## XP_020936397.1 filamin-A isoform X10, Sus scrofa

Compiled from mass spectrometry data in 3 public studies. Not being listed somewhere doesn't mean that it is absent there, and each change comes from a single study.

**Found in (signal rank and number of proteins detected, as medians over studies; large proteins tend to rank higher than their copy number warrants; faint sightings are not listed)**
• mandibular alveolar bone; rank 20 of 400 (1 study)
• maxillary alveolar bone; rank 22 of 430 (1 study)
• skeletal muscle (upper arm); rank 240 of 1600 (1 study)
• skeletal muscle (thigh); rank 260 of 1700 (1 study)
• heart; rank 270 of 1300 (2 studies, 210 to 340)
• skeletal muscle; rank 320 of 1800 (2 studies, 260 to 380)
• biceps femoris muscle; rank 430 of 910 (1 study)